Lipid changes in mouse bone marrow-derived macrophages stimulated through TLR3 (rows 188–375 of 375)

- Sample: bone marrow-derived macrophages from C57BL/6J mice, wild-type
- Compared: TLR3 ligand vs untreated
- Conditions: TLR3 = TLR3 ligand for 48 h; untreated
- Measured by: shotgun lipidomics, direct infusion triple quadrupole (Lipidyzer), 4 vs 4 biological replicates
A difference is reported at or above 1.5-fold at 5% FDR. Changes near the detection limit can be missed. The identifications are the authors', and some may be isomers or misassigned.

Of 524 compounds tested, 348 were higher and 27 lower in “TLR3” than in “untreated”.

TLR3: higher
- TG 18:1_36:0	6.8-fold
- TG 18:2_32:1	6.8-fold
- TG 15:0_34:1	6.8-fold
- TG 16:0_38:2	6.6-fold
- TG 18:0_32:1	6.5-fold
- TG 16:0_36:0	6.5-fold
- TG 18:2_36:2	6.4-fold
- TG 17:0_34:1	6.4-fold
- TG 20:1_36:2	6.4-fold
- TG 18:1_38:2	6.4-fold
- CE 16:1	6.4-fold
- TG 18:2_34:1	6.3-fold
- TG 15:0_36:2	6.3-fold
- TG 18:0_36:2	6.3-fold
- TG 18:0_32:0	6.3-fold
- TG 18:0_34:0	6.2-fold
- TG 20:1_34:1	6.2-fold
- TG 18:1_36:1	5.9-fold
- TG 16:1_38:3	5.9-fold
- TG 17:0_36:2	5.9-fold
- TG 18:1_34:3	5.8-fold
- TG 16:0_32:1	5.8-fold
- TG 17:0_32:1	5.8-fold
- TG 18:1_32:2	5.8-fold
- TG 16:0_32:2	5.7-fold
- TG 16:0_36:1	5.7-fold
- TG 16:1_30:0	5.7-fold
- TG 16:1_35:1	5.7-fold
- TG 16:1_36:7	5.6-fold
- TG 16:0_34:0	5.6-fold
- TG 18:0_34:2	5.6-fold
- TG 16:1_33:0	5.6-fold
- TG 18:0_34:1	5.6-fold
- TG 16:0_32:0	5.5-fold
- TG 16:1_33:1	5.3-fold
- TG 12:0_36:1	5.3-fold
- TG 18:1_34:0	5.3-fold
- TG 18:1_32:0	5.2-fold
- TG 17:0_30:0	5.2-fold
- TG 18:1_32:1	5.2-fold
- TG 16:1_35:2	5.2-fold
- TG 15:0_40:7	5.1-fold
- TG 20:1_34:2	5.1-fold
- TG 14:1_36:1	5.1-fold
- TG 16:0_36:2	5.1-fold
- TG 16:1_31:0	5-fold
- CE 18:2	5-fold
- TG 15:0_34:2	4.9-fold
- TG 16:0_34:1	4.9-fold
- TG 16:1_38:2	4.8-fold
- TG 18:1_36:2	4.8-fold
- TG 18:1_34:1	4.5-fold
- TG 16:1_36:0	4.4-fold
- TG 16:0_34:2	4.3-fold
- TG 20:2_34:2	4.2-fold
- TG 17:0_34:2	4.2-fold
- TG 18:2_34:2	4.2-fold
- TG 16:1_36:1	4.2-fold
- TG 16:1_32:0	4.2-fold
- TG 18:1_34:2	4.1-fold
- TG 16:1_34:0	4.1-fold
- PC 18:0/22:4	3.9-fold
- TG 16:1_32:1	3.9-fold
- PC 16:0/22:4	3.9-fold
- Cer 18:1;O2/24:1	3.6-fold
- TG 20:4_38:4	3.6-fold
- PC 14:0/20:4	3.6-fold
- TG 16:1_34:1	3.5-fold
- TG 16:1_36:2	3.5-fold
- TG 12:0_36:2	3.4-fold
- Hex2Cer 24:1	3.3-fold
- Cer 18:1;O2/22:1	3.2-fold
- PC 18:0/22:6	3.2-fold
- PC 18:0/22:5	3.1-fold
- CE 20:4	3.1-fold
- Cer 18:1;O2/22:0	3.1-fold
- TG 16:1_34:2	3.1-fold
- PC 16:0/22:5	3.1-fold
- PC 14:0/20:1	3-fold
- PE 18:0/22:4	3-fold
- Cer 18:0;O2/24:1	3-fold
- Cer 18:1;O2/24:0	2.9-fold
- PC 18:0/20:4	2.9-fold
- Cer 18:1;O2/18:0	2.9-fold
- PC 16:0/22:6	2.8-fold
- Cer 18:1;O2/20:0	2.8-fold
- TG 22:4_36:2	2.8-fold
- PE 18:0/22:6	2.8-fold
- Cer 18:1;O2/16:0	2.7-fold
- Cer 18:1;O2/26:1	2.7-fold
- Cer 18:0;O2/24:0	2.7-fold
- PC 14:0/20:3	2.7-fold
- PC 18:1/22:4	2.7-fold
- Cer 18:0;O2/22:0	2.7-fold
- PC 16:0/14:1	2.7-fold
- PC 14:0/18:2	2.7-fold
- Hex2Cer 16:0	2.7-fold
- Cer 18:0;O2/16:0	2.6-fold
- PC 16:0/20:4	2.6-fold
- CE 18:3	2.6-fold
- DG 18:0_22:6	2.5-fold
- PE P-18:0/22:6	2.5-fold
- DG 16:0_22:5	2.5-fold
- PC 18:0/18:2	2.5-fold
- PE O-18:0/22:6	2.5-fold
- Hex2Cer 24:0	2.4-fold
- PC 18:0/20:0	2.4-fold
- TG 18:2_35:2	2.3-fold
- PC 18:0/20:3	2.3-fold
- PE O-18:0/22:4	2.2-fold
- PC 16:0/20:1	2.2-fold
- PC 20:0/18:1	2.2-fold
- PC 18:1/22:5	2.1-fold
- FA 20:5	2.1-fold
- PC 18:1/20:5	2.1-fold
- FA 15:0	2.1-fold
- PC 16:0/18:2	2.1-fold
- PC 17:0/18:1	2.1-fold
- PE 16:0/22:6	2-fold
- PC 18:1/22:6	2-fold
- PE P-16:0/22:6	2-fold
- PE P-18:0/20:4	2-fold
- PC 16:0/20:3	2-fold
- TG 20:4_36:4	2-fold
- HexCer with a 24:1 acyl chain	2-fold
- PE P-18:0/22:4	2-fold
- DG 16:0_22:6	2-fold
- PE 18:0/20:4	2-fold
- PC 14:0/18:1	1.9-fold
- PC 18:1/20:4	1.9-fold
- PE O-18:0/20:4	1.9-fold
- DG 16:0_18:0	1.9-fold
- PC 15:0/18:1	1.9-fold
- FA 22:5	1.9-fold
- PE 18:0/18:2	1.9-fold
- PC 18:0/18:0	1.9-fold
- PE O-18:0/18:2	1.9-fold
- FA 24:0	1.9-fold
- PE O-16:0/22:6	1.9-fold
- FA 22:6	1.9-fold
- PE 17:0/22:6	1.9-fold
- FA 14:0	1.9-fold
- FA 14:1	1.8-fold
- PC 18:0/18:1	1.8-fold
- LPE 20:4	1.8-fold
- PC 18:0/20:1	1.8-fold
- PE 16:0/22:4	1.8-fold
- FA 17:0	1.8-fold
- DG 18:1_22:5	1.8-fold
- FA 22:0	1.8-fold
- FA 24:1	1.7-fold
- FA 22:1	1.7-fold
- FA 20:0	1.7-fold
- DG 16:0_20:4	1.7-fold
- TG 12:0_24:0	1.7-fold
- FA 12:0	1.7-fold
- FA 18:4	1.7-fold
- FA 22:2	1.7-fold
- PE 18:0/18:0	1.7-fold
- PC 16:0/20:2	1.7-fold
- HexCer with a 24:0 acyl chain	1.7-fold
- PC 16:0/18:1	1.7-fold
- PC 14:0/14:0	1.6-fold
- PE P-18:1/22:6	1.6-fold
- PC 17:0/16:1	1.6-fold
- DG 14:0_16:0	1.6-fold
- FA 18:3	1.6-fold
- PE 17:0/20:4	1.6-fold
- PE P-18:2/20:4	1.6-fold
- HexCer with a 22:0 acyl chain	1.6-fold
- PE 14:0/20:4	1.6-fold
- PC 18:0/12:0	1.6-fold
- PC 16:0/18:0	1.6-fold
- PE 17:0/22:5	1.6-fold
- PC 18:1/20:1	1.6-fold
- FA 20:1	1.6-fold
- FA 18:0	1.6-fold
- PE P-16:0/20:4	1.6-fold
- PC 18:0/14:0	1.6-fold
- PE 18:0/22:2	1.6-fold
- FA 16:0	1.5-fold
- PE 18:2/22:6	1.5-fold
- FA 22:4	1.5-fold
- PC 18:0/16:1	1.5-fold
- PC 18:2/20:4	1.5-fold
- FA 20:2	1.5-fold
- PC 18:2/20:1	1.5-fold
- PC 18:0/20:2	1.5-fold